ATP-dependent protease ATPase subunit HslU1 (HslU1) in Trypanosoma brucei

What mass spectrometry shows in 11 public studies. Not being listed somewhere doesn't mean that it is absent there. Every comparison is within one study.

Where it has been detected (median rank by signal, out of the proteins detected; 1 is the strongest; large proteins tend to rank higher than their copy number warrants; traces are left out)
- cultured cells: no. 640 of 3500 (7 studies, 330 to 910)
- bloodstream form: no. 770 of 3900 (1 study)
- bloodstream-form parasites (Trypanosoma brucei brucei with Mus musculus): no. 1200 of 5300 (1 study)

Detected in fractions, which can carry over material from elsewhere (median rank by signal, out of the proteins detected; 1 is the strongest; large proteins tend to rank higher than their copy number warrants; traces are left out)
- cultured cells, mitochondria-enriched fraction: no. 170 of 3000 (2 studies, 120 to 220)